== Serine/threonine-protein kinase ppk21 (ppk21) in Schizosaccharomyces pombe ==

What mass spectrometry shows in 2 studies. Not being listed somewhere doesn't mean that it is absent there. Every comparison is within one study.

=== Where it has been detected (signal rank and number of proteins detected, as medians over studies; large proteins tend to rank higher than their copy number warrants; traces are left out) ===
cultured cells; rank 1600 of 3600 (1 study)

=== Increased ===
phosphate-free medium for 8 h vs before starvation — Schizosaccharomyces pombe whole-cell lysates — 1.6x
phosphate-free medium for 12 h vs before starvation — Schizosaccharomyces pombe whole-cell lysates — 1.8x
phosphate-free medium for 24 h vs before starvation — Schizosaccharomyces pombe whole-cell lysates — 2.2x